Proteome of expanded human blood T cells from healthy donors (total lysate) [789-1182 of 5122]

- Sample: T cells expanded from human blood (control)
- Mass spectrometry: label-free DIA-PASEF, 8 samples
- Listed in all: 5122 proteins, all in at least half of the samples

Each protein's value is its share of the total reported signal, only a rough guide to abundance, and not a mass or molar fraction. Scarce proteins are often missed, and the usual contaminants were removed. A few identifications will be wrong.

- AP2B1, AP-2 complex subunit beta [P63010]; 0.025%
- EDF1, Endothelial differentiation-related factor 1 [O60869]; 0.025%
- SNRPB2, U2 small nuclear ribonucleoprotein B'' [P08579]; 0.025%
- RNPEP, Aminopeptidase B [Q9H4A4]; 0.025%
- EIF2S3, Eukaryotic translation initiation factor 2 subunit 3 [P41091]; 0.025%
- MAP2K1, Dual specificity mitogen-activated protein kinase kinase 1 [Q02750]; 0.025%
- CTBP1, C-terminal-binding protein 1 [Q13363]; 0.025%
- USP14, Ubiquitin carboxyl-terminal hydrolase 14 [P54578]; 0.025%
- PSAT1, Phosphoserine aminotransferase [Q9Y617]; 0.024%
- SSR4, Translocon-associated protein subunit delta [P51571]; 0.024%
- PDCD6IP, Programmed cell death 6-interacting protein [Q8WUM4]; 0.024%
- RAP2B, Ras-related protein Rap-2b [P61225]; 0.024%
- OGDH, 2-oxoglutarate dehydrogenase complex component E1 [Q02218]; 0.024%
- FBL, rRNA 2'-O-methyltransferase fibrillarin [P22087]; 0.024%
- GOT1, Aspartate aminotransferase, cytoplasmic [P17174]; 0.024%
- PCNP, PEST proteolytic signal-containing nuclear protein [Q8WW12]; 0.024%
- PTPN7, Tyrosine-protein phosphatase non-receptor type 7 [P35236]; 0.024%
- MYO1F, Unconventional myosin-If [O00160]; 0.024%
- GLOD4, Glyoxalase domain-containing protein 4 [Q9HC38]; 0.024%
- CPSF6, Cleavage and polyadenylation specificity factor subunit 6 [Q16630]; 0.024%
- LSM6, U6 snRNA-associated Sm-like protein LSm6 [P62312]; 0.024%
- PAFAH1B1, Platelet-activating factor acetylhydrolase IB subunit beta [P43034]; 0.024%
- AIMP1, Aminoacyl tRNA synthase complex-interacting multifunctional protein 1 [Q12904]; 0.024%
- SYNCRIP, Heterogeneous nuclear ribonucleoprotein Q [O60506]; 0.024%
- TUT4, Terminal uridylyltransferase 4 [Q5TAX3]; 0.024%, seen in 7 of 8
- ATP6V1B2, V-type proton ATPase subunit B, brain isoform [P21281]; 0.024%
- ATP6V1E1, V-type proton ATPase subunit E 1 [P36543]; 0.024%
- GNAI3, Guanine nucleotide-binding protein G(i) subunit alpha-3 [P08754]; 0.024%
- TPP1, Tripeptidyl-peptidase 1 [O14773]; 0.024%
- USP7, Ubiquitin carboxyl-terminal hydrolase 7 [Q93009]; 0.024%
- PSMC3, 26S proteasome regulatory subunit 6A [P17980]; 0.024%
- GZMK, Granzyme K [P49863]; 0.024%
- FKBP11, Peptidyl-prolyl cis-trans isomerase FKBP11 [Q9NYL4]; 0.024%
- RPS15, Small ribosomal subunit protein uS19 [P62841]; 0.024%
- SLC16A3, Monocarboxylate transporter 4 [O15427]; 0.024%
- DTYMK, Thymidylate kinase [P23919]; 0.024%
- MAT2A, S-adenosylmethionine synthase isoform type-2 [P31153]; 0.024%
- ATP2A3, Sarcoplasmic/endoplasmic reticulum calcium ATPase 3 [Q93084]; 0.024%
- GIMAP4, GTPase IMAP family member 4 [Q9NUV9]; 0.023%
- DNAJA2, DnaJ homolog subfamily A member 2 [O60884]; 0.023%
- DUT, Deoxyuridine 5'-triphosphate nucleotidohydrolase, mitochondrial [P33316]; 0.023%
- MAP4, Microtubule-associated protein 4 [P27816]; 0.023%
- RANGAP1, Ran GTPase-activating protein 1 [P46060]; 0.023%
- SAR1A, Small COPII coat GTPase SAR1A [Q9NR31]; 0.023%
- SLFN5, Schlafen family member 5 [Q08AF3]; 0.023%
- RAB6A, Ras-related protein Rab-6A [P20340]; 0.023%
- PGM2, Phosphopentomutase [Q96G03]; 0.023%
- ADRM1, Proteasomal ubiquitin receptor ADRM1 [Q16186]; 0.023%
- LTA4H, Leukotriene A-4 hydrolase [P09960]; 0.023%
- TMED5, Transmembrane emp24 domain-containing protein 5 [Q9Y3A6]; 0.023%
- DNAJB11, DnaJ homolog subfamily B member 11 [Q9UBS4]; 0.023%
- IPO7, Importin-7 [O95373]; 0.022%
- CTSH, Pro-cathepsin H [P09668]; 0.022%
- DEF6, Differentially expressed in FDCP 6 homolog [Q9H4E7]; 0.022%
- PSMB7, Proteasome subunit beta type-7 [Q99436]; 0.022%
- CARHSP1, Calcium-regulated heat-stable protein 1 [Q9Y2V2]; 0.022%
- NPEPPS, Puromycin-sensitive aminopeptidase [P55786]; 0.022%
- DDX21, Nucleolar RNA helicase 2 [Q9NR30]; 0.022%
- USP5, Ubiquitin carboxyl-terminal hydrolase 5 [P45974]; 0.022%
- PNP, Purine nucleoside phosphorylase [P00491]; 0.022%
- ARF4, ADP-ribosylation factor 4 [P18085]; 0.022%
- CYB5R3, NADH-cytochrome b5 reductase 3 [P00387]; 0.022%
- RRBP1, Ribosome-binding protein 1 [Q9P2E9]; 0.022%
- RAB27A, Ras-related protein Rab-27A [P51159]; 0.022%
- IDH1, Isocitrate dehydrogenase [NADP] cytoplasmic [O75874]; 0.022%
- HCFC1, Host cell factor 1 [P51610]; 0.022%
- RBM14, RNA-binding protein 14 [Q96PK6]; 0.022%
- CTSS, Cathepsin S [P25774]; 0.022%
- AP1B1, AP-1 complex subunit beta-1 [Q10567]; 0.022%
- DOCK8, Dedicator of cytokinesis protein 8 [Q8NF50]; 0.022%
- GRPEL1, GrpE protein homolog 1, mitochondrial [Q9HAV7]; 0.022%
- ITGA4, Integrin alpha-4 [P13612]; 0.022%
- SF1, Splicing factor 1 [Q15637]; 0.022%
- CD44, CD44 antigen [P16070]; 0.022%
- NUDT21, Cleavage and polyadenylation specificity factor subunit 5 [O43809]; 0.022%
- NIBAN1, Protein Niban 1 [Q9BZQ8]; 0.022%
- RPL24, Large ribosomal subunit protein eL24 [P83731]; 0.022%
- U2AF2, Splicing factor U2AF 65 kDa subunit [P26368]; 0.022%
- PAXX, Protein PAXX [Q9BUH6]; 0.022%
- PPP3CA, Protein phosphatase 3 catalytic subunit alpha [Q08209]; 0.022%
- TRADD, Tumor necrosis factor receptor type 1-associated DEATH domain protein [Q15628]; 0.022%
- TOR1AIP1, Torsin-1A-interacting protein 1 [Q5JTV8]; 0.022%
- GSS, Glutathione synthetase [P48637]; 0.022%
- CMPK1, UMP-CMP kinase [P30085]; 0.022%
- GFPT1, Glutamine--fructose-6-phosphate aminotransferase [isomerizing] 1 [Q06210]; 0.021%
- TIPRL, TIP41-like protein [O75663]; 0.021%
- TARDBP, TAR DNA-binding protein 43 [Q13148]; 0.021%
- ELOC, Elongin-C [Q15369]; 0.021%
- TMX3, Protein disulfide-isomerase TMX3 [Q96JJ7]; 0.021%
- MCM6, DNA replication licensing factor MCM6 [Q14566]; 0.021%
- TMEM167A, Protein kish-A [Q8TBQ9]; 0.021%
- ABHD14B, Putative protein-lysine deacylase ABHD14B [Q96IU4]; 0.021%
- TWF2, Twinfilin-2 [Q6IBS0]; 0.021%
- PFKL, ATP-dependent 6-phosphofructokinase, liver type [P17858]; 0.021%
- AP2A1, AP-2 complex subunit alpha-1 [O95782]; 0.021%
- VCL, Vinculin [P18206]; 0.021%
- MLEC, Malectin [Q14165]; 0.021%
- CAB39, Calcium-binding protein 39 [Q9Y376]; 0.021%
- TRA2B, Transformer-2 protein homolog beta [P62995]; 0.021%
- ELOB, Elongin-B [Q15370]; 0.021%
- PGM1, Phosphoglucomutase-1 [P36871]; 0.021%
- ASF1A, Histone chaperone ASF1A [Q9Y294]; 0.021%
- ETHE1, Persulfide dioxygenase ETHE1, mitochondrial [O95571]; 0.021%
- SNRNP200, U5 small nuclear ribonucleoprotein 200 kDa helicase [O75643]; 0.021%
- TRB, T cell receptor beta chain MC.7.G5 [P0DTU4]; 0.021%
- PRMT5, Protein arginine N-methyltransferase 5 [O14744]; 0.021%
- PSMB6, Proteasome subunit beta type-6 [P28072]; 0.021%
- NOP56, Nucleolar protein 56 [O00567]; 0.021%
- G3BP1, Ras GTPase-activating protein-binding protein 1 [Q13283]; 0.021%
- LUC7L2, Putative RNA-binding protein Luc7-like 2 [Q9Y383]; 0.021%
- RTCB, RNA-splicing ligase RtcB homolog [Q9Y3I0]; 0.021%
- EIF4H, Eukaryotic translation initiation factor 4H [Q15056]; 0.021%
- UBL5, Ubiquitin-like protein 5 [Q9BZL1]; 0.021%
- RPA1, Replication protein A 70 kDa DNA-binding subunit [P27694]; 0.021%
- SF3A2, Splicing factor 3A subunit 2 [Q15428]; 0.021%
- EIF4E, Eukaryotic translation initiation factor 4E [P06730]; 0.021%
- SEC31A, Protein transport protein Sec31A [O94979]; 0.02%
- TMOD3, Tropomodulin-3 [Q9NYL9]; 0.02%
- SRP54, Signal recognition particle subunit SRP54 [P61011]; 0.02%
- PYCARD, Apoptosis-associated speck-like protein containing a CARD [Q9ULZ3]; 0.02%
- SARS1, Serine--tRNA ligase, cytoplasmic [P49591]; 0.02%
- KIF5B, Kinesin-1 heavy chain [P33176]; 0.02%
- GBP1, Guanylate-binding protein 1 [P32455]; 0.02%
- CBX3, Chromobox protein homolog 3 [Q13185]; 0.02%
- ARHGAP9, Rho GTPase-activating protein 9 [Q9BRR9]; 0.02%
- TCEA1, Transcription elongation factor A protein 1 [P23193]; 0.02%
- SLIRP, SRA stem-loop-interacting RNA-binding protein, mitochondrial [Q9GZT3]; 0.02%
- PHF5A, PHD finger-like domain-containing protein 5A [Q7RTV0]; 0.02%
- INPP5D, Phosphatidylinositol 3,4,5-trisphosphate 5-phosphatase 1 [Q92835]; 0.02%
- MAT2B, Methionine adenosyltransferase 2 subunit beta [Q9NZL9]; 0.02%
- MOB3A, MOB kinase activator 3A [Q96BX8]; 0.02%
- SOD2, Superoxide dismutase [Mn], mitochondrial [P04179]; 0.02%
- THEMIS, Protein THEMIS [Q8N1K5]; 0.02%
- CAT, Catalase [P04040]; 0.02%
- ETF1, Eukaryotic peptide chain release factor subunit 1 [P62495]; 0.02%
- RAB5B, Ras-related protein Rab-5B [P61020]; 0.02%
- DLST, Dihydrolipoyllysine-residue succinyltransferase component of 2-oxoglutarate dehydrogenase complex, mitochondrial [P36957]; 0.02%
- CHORDC1, Cysteine and histidine-rich domain-containing protein 1 [Q9UHD1]; 0.02%
- DNAJA1, DnaJ homolog subfamily A member 1 [P31689]; 0.02%
- SSRP1, FACT complex subunit SSRP1 [Q08945]; 0.02%
- IQGAP2, Ras GTPase-activating-like protein IQGAP2 [Q13576]; 0.02%
- NAPA, Alpha-soluble NSF attachment protein [P54920]; 0.02%
- CAPZA2, F-actin-capping protein subunit alpha-2 [P47755]; 0.02%
- GIMAP1, GTPase IMAP family member 1 [Q8WWP7]; 0.02%
- RCC2, Protein RCC2 [Q9P258]; 0.02%
- ACOT7, Cytosolic acyl coenzyme A thioester hydrolase [O00154]; 0.02%
- SACM1L, Phosphatidylinositol-3-phosphatase SAC1 [Q9NTJ5]; 0.02%
- SAP18, Histone deacetylase complex subunit SAP18 [O00422]; 0.02%
- IST1, IST1 homolog [P53990]; 0.02%
- MCTS1, Malignant T-cell-amplified sequence 1 [Q9ULC4]; 0.02%
- PPID, Peptidyl-prolyl cis-trans isomerase D [Q08752]; 0.02%
- HMGA1, High mobility group protein HMG-I/HMG-Y [P17096]; 0.02%
- EBP, 3-beta-hydroxysteroid-Delta(8),Delta(7)-isomerase [Q15125]; 0.02%
- CD3G, T-cell surface glycoprotein CD3 gamma chain [P09693]; 0.02%
- PAFAH1B2, Platelet-activating factor acetylhydrolase IB subunit alpha2 [P68402]; 0.02%
- EMD, Emerin [P50402]; 0.02%
- PPP1R18, Phostensin [Q6NYC8]; 0.019%
- SH3KBP1, SH3 domain-containing kinase-binding protein 1 [Q96B97]; 0.019%
- DLAT, Dihydrolipoyllysine-residue acetyltransferase component of pyruvate dehydrogenase complex, mitochondrial [P10515]; 0.019%
- ISG15, Ubiquitin-like protein ISG15 [P05161]; 0.019%
- H2AC4/H2AC25, Histone H2A type 1-B/E [P04908]; 0.019%
- RAP1B, Ras-related protein Rap-1b [P61224]; 0.019%
- PIN1, Peptidyl-prolyl cis-trans isomerase NIMA-interacting 1 [Q13526]; 0.019%
- SRRT, Serrate RNA effector molecule homolog [Q9BXP5]; 0.019%
- ATP1B3, Sodium/potassium-transporting ATPase subunit beta-3 [P54709]; 0.019%
- QARS1, Glutamine--tRNA ligase [P47897]; 0.019%
- GGH, Gamma-glutamyl hydrolase [Q92820]; 0.019%
- FARSB, Phenylalanine--tRNA ligase beta subunit [Q9NSD9]; 0.019%
- DOK2, Docking protein 2 [O60496]; 0.019%
- CTSZ, Cathepsin Z [Q9UBR2]; 0.019%
- TNPO1, Transportin-1 [Q92973]; 0.019%
- EFTUD2, 116 kDa U5 small nuclear ribonucleoprotein component [Q15029]; 0.019%
- WASF2, Actin-binding protein WASF2 [Q9Y6W5]; 0.019%
- GMPS, GMP synthase [glutamine-hydrolyzing] [P49915]; 0.019%
- HSD17B4, Peroxisomal multifunctional enzyme type 2 [P51659]; 0.019%
- EIF5B, Eukaryotic translation initiation factor 5B [O60841]; 0.019%
- STRAP, Serine-threonine kinase receptor-associated protein [Q9Y3F4]; 0.019%
- UGGT1, UDP-glucose:glycoprotein glucosyltransferase 1 [Q9NYU2]; 0.019%
- NSUN2, RNA cytosine C(5)-methyltransferase NSUN2 [Q08J23]; 0.019%
- ARL8B, ADP-ribosylation factor-like protein 8B [Q9NVJ2]; 0.019%
- GMPR2, GMP reductase 2 [Q9P2T1]; 0.019%
- TPP2, Tripeptidyl-peptidase 2 [P29144]; 0.019%
- MARS1, Methionine--tRNA ligase, cytoplasmic [P56192]; 0.019%
- ITGB7, Integrin beta-7 [P26010]; 0.019%
- SNU13, NHP2-like protein 1 [P55769]; 0.019%
- IMMT, MICOS complex subunit MIC60 [Q16891]; 0.019%
- ABCF1, ATP-binding cassette sub-family F member 1 [Q8NE71]; 0.019%
- RRM2, Ribonucleoside-diphosphate reductase subunit M2 [P31350]; 0.019%
- SNX1, Sorting nexin-1 [Q13596]; 0.019%
- AP1M1, AP-1 complex subunit mu-1 [Q9BXS5]; 0.019%
- ECHS1, Enoyl-CoA hydratase, mitochondrial [P30084]; 0.019%
- PSPC1, Paraspeckle component 1 [Q8WXF1]; 0.019%
- CHMP2A, Charged multivesicular body protein 2a [O43633]; 0.019%
- ENO3, Beta-enolase [P13929]; 0.019%, seen in 5 of 8
- GMPPB, Mannose-1-phosphate guanylyltransferase catalytic subunit beta [Q9Y5P6]; 0.019%
- HLA-DQA1, HLA class II histocompatibility antigen, DQ alpha 1 chain [P01909]; 0.019%
- SRP68, Signal recognition particle subunit SRP68 [Q9UHB9]; 0.019%
- FLII, Protein flightless-1 homolog [Q13045]; 0.019%
- SF3A3, Splicing factor 3A subunit 3 [Q12874]; 0.019%
- FAM120A, Constitutive coactivator of PPAR-gamma-like protein 1 [Q9NZB2]; 0.019%
- VARS1, Valine--tRNA ligase [P26640]; 0.019%
- PGLS, 6-phosphogluconolactonase [O95336]; 0.019%
- STK39, STE20/SPS1-related proline-alanine-rich protein kinase [Q9UEW8]; 0.019%
- HINT2, Adenosine 5'-monophosphoramidase HINT2 [Q9BX68]; 0.019%
- HNRNPUL1, Heterogeneous nuclear ribonucleoprotein U-like protein 1 [Q9BUJ2]; 0.018%
- ARHGAP45, Rho GTPase-activating protein 45 [Q92619]; 0.018%
- CCAR2, Cell cycle and apoptosis regulator protein 2 [Q8N163]; 0.018%
- UBA3, NEDD8-activating enzyme E1 catalytic subunit [Q8TBC4]; 0.018%
- CCL5, C-C motif chemokine 5 [P13501]; 0.018%
- SUCLG2, Succinate--CoA ligase [GDP-forming] subunit beta, mitochondrial [Q96I99]; 0.018%
- APOL2, Apolipoprotein L2 [Q9BQE5]; 0.018%
- STIM1, Stromal interaction molecule 1 [Q13586]; 0.018%
- SPTAN1, Spectrin alpha chain, non-erythrocytic 1 [Q13813]; 0.018%
- LYPLA2, Acyl-protein thioesterase 2 [O95372]; 0.018%
- PPT1, Palmitoyl-protein thioesterase 1 [P50897]; 0.018%
- CAPRIN1, Caprin-1 [Q14444]; 0.018%
- SRSF9, Serine/arginine-rich splicing factor 9 [Q13242]; 0.018%
- ACAP1, Arf-GAP with coiled-coil, ANK repeat and PH domain-containing protein 1 [Q15027]; 0.018%
- NAGA, Alpha-N-acetylgalactosaminidase [P17050]; 0.018%
- ADPRS, ADP-ribosylhydrolase ARH3 [Q9NX46]; 0.018%
- PUF60, Poly(U)-binding-splicing factor PUF60 [Q9UHX1]; 0.018%
- DENR, Density-regulated protein [O43583]; 0.018%
- HMGB3, High mobility group protein B3 [O15347]; 0.018%
- GIMAP5, GTPase IMAP family member 5 [Q96F15]; 0.018%
- NDUFS1, NADH-ubiquinone oxidoreductase 75 kDa subunit, mitochondrial [P28331]; 0.018%
- RAD23A, UV excision repair protein RAD23 homolog A [P54725]; 0.018%
- STK4, Serine/threonine-protein kinase 4 [Q13043]; 0.018%
- CELF2, CUGBP Elav-like family member 2 [O95319]; 0.018%
- SASH3, SAM and SH3 domain-containing protein 3 [O75995]; 0.018%
- DDX46, Probable ATP-dependent RNA helicase DDX46 [Q7L014]; 0.018%
- SUGT1, Protein SGT1 homolog [Q9Y2Z0]; 0.018%
- TMCO1, Calcium load-activated calcium channel [Q9UM00]; 0.018%
- PPIH, Peptidyl-prolyl cis-trans isomerase H [O43447]; 0.018%
- SLC25A1, Tricarboxylate transport protein, mitochondrial [P53007]; 0.018%
- TMEM33, Transmembrane protein 33 [P57088]; 0.018%
- ADSL, Adenylosuccinate lyase [P30566]; 0.018%
- GDI1, Rab GDP dissociation inhibitor alpha [P31150]; 0.018%
- SEC24C, Protein transport protein Sec24C [P53992]; 0.018%
- DNAJB1, DnaJ homolog subfamily B member 1 [P25685]; 0.018%
- PPM1G, Protein phosphatase 1G [O15355]; 0.018%
- PTPN1, Tyrosine-protein phosphatase non-receptor type 1 [P18031]; 0.018%
- UFM1, Ubiquitin-fold modifier 1 [P61960]; 0.018%
- CASP1, Caspase-1 [P29466]; 0.018%
- TSN, Translin [Q15631]; 0.018%
- G3BP2, Ras GTPase-activating protein-binding protein 2 [Q9UN86]; 0.018%
- PLPBP, Pyridoxal phosphate homeostasis protein [O94903]; 0.018%
- AP1G1, AP-1 complex subunit gamma-1 [O43747]; 0.018%
- CMTM3, CKLF-like MARVEL transmembrane domain-containing protein 3 [Q96MX0]; 0.018%
- LANCL1, Glutathione S-transferase LANCL1 [O43813]; 0.017%
- TRAC, T cell receptor alpha chain constant [P01848]; 0.017%
- GLRX3, Glutaredoxin-3 [O76003]; 0.017%
- TTC1, Tetratricopeptide repeat protein 1 [Q99614]; 0.017%
- APBB1IP, Amyloid beta A4 precursor protein-binding family B member 1-interacting protein [Q7Z5R6]; 0.017%
- SMC1A, Structural maintenance of chromosomes protein 1A [Q14683]; 0.017%
- TMSB4X, Thymosin beta-4 [P62328]; 0.017%
- CD99, CD99 antigen [P14209]; 0.017%
- AIFM1, Apoptosis-inducing factor 1, mitochondrial [O95831]; 0.017%
- PRMT1, Protein arginine N-methyltransferase 1 [Q99873]; 0.017%
- MTDH, Protein LYRIC [Q86UE4]; 0.017%
- CTPS1, CTP synthase 1 [P17812]; 0.017%
- IVD, Isovaleryl-CoA dehydrogenase, mitochondrial [P26440]; 0.017%
- ADK, Adenosine kinase [P55263]; 0.017%
- PML, Protein PML [P29590]; 0.017%
- XPNPEP1, Xaa-Pro aminopeptidase 1 [Q9NQW7]; 0.017%
- RPA2, Replication protein A 32 kDa subunit [P15927]; 0.017%
- PARVG, Gamma-parvin [Q9HBI0]; 0.017%
- NAE1, NEDD8-activating enzyme E1 regulatory subunit [Q13564]; 0.017%
- VAV1, Proto-oncogene vav [P15498]; 0.017%
- DHCR7, 7-dehydrocholesterol reductase [Q9UBM7]; 0.017%
- GBP2, Guanylate-binding protein 2 [P32456]; 0.017%
- PRPF8, Pre-mRNA-processing-splicing factor 8 [Q6P2Q9]; 0.017%
- PDAP1, 28 kDa heat- and acid-stable phosphoprotein [Q13442]; 0.017%
- AK4, Adenylate kinase 4, mitochondrial [P27144]; 0.017%
- CHCHD3, MICOS complex subunit MIC19 [Q9NX63]; 0.017%
- RBBP4, Histone-binding protein RBBP4 [Q09028]; 0.017%
- PREP, Prolyl endopeptidase [P48147]; 0.017%
- SMARCC2, SWI/SNF complex subunit SMARCC2 [Q8TAQ2]; 0.017%
- GALK1, Galactokinase [P51570]; 0.017%
- CHMP1A, Charged multivesicular body protein 1a [Q9HD42]; 0.017%
- MVD, Diphosphomevalonate decarboxylase [P53602]; 0.017%
- GIT2, ARF GTPase-activating protein GIT2 [Q14161]; 0.017%
- PRKAR1A, cAMP-dependent protein kinase type I-alpha regulatory subunit [P10644]; 0.017%
- CD63, CD63 antigen [P08962]; 0.017%
- STOML2, Stomatin-like protein 2, mitochondrial [Q9UJZ1]; 0.017%
- SEC11C, Signal peptidase complex catalytic subunit SEC11C [Q9BY50]; 0.017%
- EEF1E1, Eukaryotic translation elongation factor 1 epsilon-1 [O43324]; 0.017%
- MAD2L1, Mitotic spindle assembly checkpoint protein MAD2A [Q13257]; 0.017%
- FKBP8, Peptidyl-prolyl cis-trans isomerase FKBP8 [Q14318]; 0.017%
- USO1, General vesicular transport factor p115 [O60763]; 0.017%
- PPP2CA, Serine/threonine-protein phosphatase 2A catalytic subunit alpha isoform [P67775]; 0.017%
- DOCK10, Dedicator of cytokinesis protein 10 [Q96BY6]; 0.017%
- GBP5, Guanylate-binding protein 5 [Q96PP8]; 0.017%
- SHMT1, Serine hydroxymethyltransferase, cytosolic [P34896]; 0.017%
- RAB2A, Ras-related protein Rab-2A [P61019]; 0.017%
- EML2, Echinoderm microtubule-associated protein-like 2 [O95834]; 0.017%
- SKP1, S-phase kinase-associated protein 1 [P63208]; 0.017%
- NIBAN2, Protein Niban 2 [Q96TA1]; 0.017%
- DCPS, m7GpppX diphosphatase [Q96C86]; 0.017%
- SEPTIN11, Septin-11 [Q9NVA2]; 0.016%
- EIF3J, Eukaryotic translation initiation factor 3 subunit J [O75822]; 0.016%
- RAB35, Ras-related protein Rab-35 [Q15286]; 0.016%
- ENTPD1, Ectonucleoside triphosphate diphosphohydrolase 1 [P49961]; 0.016%
- UBLCP1, Ubiquitin-like domain-containing CTD phosphatase 1 [Q8WVY7]; 0.016%
- SCAMP2, Secretory carrier-associated membrane protein 2 [O15127]; 0.016%
- RASSF2, Ras association domain-containing protein 2 [P50749]; 0.016%
- NUMA1, Nuclear mitotic apparatus protein 1 [Q14980]; 0.016%
- DGKA, Diacylglycerol kinase alpha [P23743]; 0.016%
- ADD1, Alpha-adducin [P35611]; 0.016%
- PACSIN2, Protein kinase C and casein kinase substrate in neurons protein 2 [Q9UNF0]; 0.016%
- NNT, NAD(P) transhydrogenase, mitochondrial [Q13423]; 0.016%
- ENSA, Alpha-endosulfine [O43768]; 0.016%
- ARHGAP4, Rho GTPase-activating protein 4 [P98171]; 0.016%
- ACTL6A, Actin-like protein 6A [O96019]; 0.016%
- ORMDL3, ORM1-like protein 3 [Q8N138]; 0.016%
- SERPINB9, Serpin B9 [P50453]; 0.016%
- TPR, Nucleoprotein TPR [P12270]; 0.016%
- UTRN, Utrophin [P46939]; 0.016%
- TCOF1, Treacle protein [Q13428]; 0.016%
- LONP1, Lon protease homolog, mitochondrial [P36776]; 0.016%
- PQBP1, Polyglutamine-binding protein 1 [O60828]; 0.016%
- ACADM, Medium-chain specific acyl-CoA dehydrogenase, mitochondrial [P11310]; 0.016%
- VAPA, Vesicle-associated membrane protein-associated protein A [Q9P0L0]; 0.016%
- PRPS1, Ribose-phosphate pyrophosphokinase 1 [P60891]; 0.016%
- SUPT16H, FACT complex subunit SPT16 [Q9Y5B9]; 0.016%
- RPL36A, Large ribosomal subunit protein eL42 [P83881]; 0.016%
- ATP6V1G1, V-type proton ATPase subunit G 1 [O75348]; 0.016%
- EIF5, Eukaryotic translation initiation factor 5 [P55010]; 0.016%
- ERMP1, Endoplasmic reticulum metallopeptidase 1 [Q7Z2K6]; 0.016%
- DIS3, Exosome complex exonuclease RRP44 [Q9Y2L1]; 0.016%
- AHCYL1, S-adenosylhomocysteine hydrolase-like protein 1 [O43865]; 0.016%
- SAE1, SUMO-activating enzyme subunit 1 [Q9UBE0]; 0.016%
- EDC4, Enhancer of mRNA-decapping protein 4 [Q6P2E9]; 0.016%
- CSNK2A1, Casein kinase II subunit alpha [P68400]; 0.016%
- XRN2, 5'-3' exoribonuclease 2 [Q9H0D6]; 0.016%
- CD38, ADP-ribosyl cyclase/cyclic ADP-ribose hydrolase 1 [P28907]; 0.016%
- GPS1, COP9 signalosome complex subunit 1 [Q13098]; 0.016%
- THOP1, Thimet oligopeptidase [P52888]; 0.016%
- UPF1, Regulator of nonsense transcripts 1 [Q92900]; 0.016%
- UFD1, Ubiquitin recognition factor in ER-associated degradation protein 1 [Q92890]; 0.016%
- PFAS, Phosphoribosylformylglycinamidine synthase [O15067]; 0.016%
- SMC2, Structural maintenance of chromosomes protein 2 [O95347]; 0.016%
- STXBP2, Syntaxin-binding protein 2 [Q15833]; 0.016%
- LSM7, U6 snRNA-associated Sm-like protein LSm7 [Q9UK45]; 0.016%
- IMPA1, Inositol monophosphatase 1 [P29218]; 0.016%
- SOS1, Son of sevenless homolog 1 [Q07889]; 0.016%
- IFITM1, Interferon-induced transmembrane protein 1 [P13164]; 0.016%
- NSF, Vesicle-fusing ATPase [P46459]; 0.016%
- BCLAF1, Bcl-2-associated transcription factor 1 [Q9NYF8]; 0.016%
- CARS1, Cysteine--tRNA ligase, cytoplasmic [P49589]; 0.016%
- PPP6R1, Serine/threonine-protein phosphatase 6 regulatory subunit 1 [Q9UPN7]; 0.016%
- VPS4B, Vacuolar protein sorting-associated protein 4B [O75351]; 0.016%
- PMVK, Phosphomevalonate kinase [Q15126]; 0.016%
- SRP72, Signal recognition particle subunit SRP72 [O76094]; 0.016%
- SMC4, Structural maintenance of chromosomes protein 4 [Q9NTJ3]; 0.016%
- CHDH, Choline dehydrogenase, mitochondrial [Q8NE62]; 0.016%
- ATP5MF, ATP synthase F(0) complex subunit f, mitochondrial [P56134]; 0.016%
- PDHA1, Pyruvate dehydrogenase E1 component subunit alpha, somatic form, mitochondrial [P08559]; 0.016%
- NDUFB10, NADH dehydrogenase [ubiquinone] 1 beta subcomplex subunit 10 [O96000]; 0.016%
- CPOX, Oxygen-dependent coproporphyrinogen-III oxidase, mitochondrial [P36551]; 0.016%
- MANF, Mesencephalic astrocyte-derived neurotrophic factor [P55145]; 0.016%
- MCM7, DNA replication licensing factor MCM7 [P33993]; 0.016%
- TYMP, Thymidine phosphorylase [P19971]; 0.016%
- HM13, Signal peptide peptidase [Q8TCT9]; 0.016%
- BRI3BP, BRI3-binding protein [Q8WY22]; 0.015%
- RTRAF, RNA transcription, translation and transport factor protein [Q9Y224]; 0.015%
- ADAM10, Disintegrin and metalloproteinase domain-containing protein 10 [O14672]; 0.015%
- COMT, Catechol O-methyltransferase [P21964]; 0.015%
- BST2, Bone marrow stromal antigen 2 [Q10589]; 0.015%
- AKR7A2, Aflatoxin B1 aldehyde reductase member 2 [O43488]; 0.015%
- TFRC, Transferrin receptor protein 1 [P02786]; 0.015%
- ATP2B4, Plasma membrane calcium-transporting ATPase 4 [P23634]; 0.015%
- UCHL3, Ubiquitin carboxyl-terminal hydrolase isozyme L3 [P15374]; 0.015%
- TMEM43, Transmembrane protein 43 [Q9BTV4]; 0.015%
- C1QBP, Complement component 1 Q subcomponent-binding protein, mitochondrial [Q07021]; 0.015%
- DAZAP1, DAZ-associated protein 1 [Q96EP5]; 0.015%
- PAFAH1B3, Platelet-activating factor acetylhydrolase IB subunit alpha1 [Q15102]; 0.015%
- GUK1, Guanylate kinase [Q16774]; 0.015%
- PPA2, Inorganic pyrophosphatase 2, mitochondrial [Q9H2U2]; 0.015%
- ALDH18A1, Delta-1-pyrroline-5-carboxylate synthase [P54886]; 0.015%
- ARF6, ADP-ribosylation factor 6 [P62330]; 0.015%
- GLIPR2, Golgi-associated plant pathogenesis-related protein 1 [Q9H4G4]; 0.015%
- UCHL5, Ubiquitin carboxyl-terminal hydrolase isozyme L5 [Q9Y5K5]; 0.015%
- KLC1, Kinesin light chain 1 [Q07866]; 0.015%
- BZW2, eIF5-mimic protein 1 [Q9Y6E2]; 0.015%
- TOMM20, Mitochondrial import receptor subunit TOM20 homolog [Q15388]; 0.015%
- TFG, Protein TFG [Q92734]; 0.015%
- PRPF31, U4/U6 small nuclear ribonucleoprotein Prp31 [Q8WWY3]; 0.015%
- ADAR, Double-stranded RNA-specific adenosine deaminase [P55265]; 0.015%
- ADD3, Gamma-adducin [Q9UEY8]; 0.015%
- CHD4, Chromodomain-helicase-DNA-binding protein 4 [Q14839]; 0.015%
- FYB1, FYN-binding protein 1 [O15117]; 0.015%
- PGAM5, Serine/threonine-protein phosphatase PGAM5, mitochondrial [Q96HS1]; 0.015%
- CSDE1, Cold shock domain-containing protein E1 [O75534]; 0.015%
- MESD, LRP chaperone MESD [Q14696]; 0.015%